## Rv2927c (Uncharacterized protein Rv2927c) in Mycobacterium tuberculosis

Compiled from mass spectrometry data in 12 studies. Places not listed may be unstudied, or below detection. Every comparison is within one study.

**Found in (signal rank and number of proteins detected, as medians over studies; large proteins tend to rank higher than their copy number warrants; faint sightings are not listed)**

  cultured cells [no. 570 of 2000 (11 studies, middle half 410 to 750)]

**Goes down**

  DETA/NO (20 h) vs untreated [Mycobacterium tuberculosis H37Rv cultured in Middlebrook 7H9 broth]: 3.7x (n=3)
  acid stress pH 4.5 vs pH 6.5 [culture filtrate of Mycobacterium tuberculosis clinical isolate S169 cultures]: quantified only in pH 6.5 (n=3)